eno, Enolase in Methanococcus maripaludis

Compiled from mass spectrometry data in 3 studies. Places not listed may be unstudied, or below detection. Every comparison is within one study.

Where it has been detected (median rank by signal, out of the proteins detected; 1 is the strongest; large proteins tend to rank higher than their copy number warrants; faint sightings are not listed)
cultured cells [#160 of 730 (3 studies, 140 to 190)]
cultured cells (Methanococcus maripaludis with Desulfovibrio vulgaris) [#1200 of 3000 (1 study)]

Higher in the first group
syntrophic coculture of Methanococcus maripaludis and Desulfovibrio vulgaris | HR2 coculture sample 1000 vs ancestral coculture | 1.8× (n=5)